**SEP2, Developmental protein SEPALLATA 2, Arabidopsis thaliana [P29384]**

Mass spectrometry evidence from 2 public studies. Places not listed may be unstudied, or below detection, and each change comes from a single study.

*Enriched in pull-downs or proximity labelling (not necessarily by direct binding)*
- SPL-GFP anti-GFP pull-down vs input — anti-GFP pull-downs from nuclear extracts of induced inflorescences of Arabidopsis thaliana pSPL:SPL-GFP pAP1:AP1-GR ap1 cal plants at 9 days after induction vs nuclear extracts of induced inflorescences of Arabidopsis thaliana pSPL:SPL-GFP pAP1:AP1-GR ap1 cal plants at 9 days after induction — quantified only in SPL-GFP IP (n=4)
- CHR4 pull-down vs YFP alone — GFP-trap pull-downs from nuclei of Arabidopsis thaliana shoot tissue — 17x (n=3)
- AP1 pull-down vs YFP alone — GFP-trap pull-downs from nuclei of Arabidopsis thaliana shoot tissue — 52x (n=3)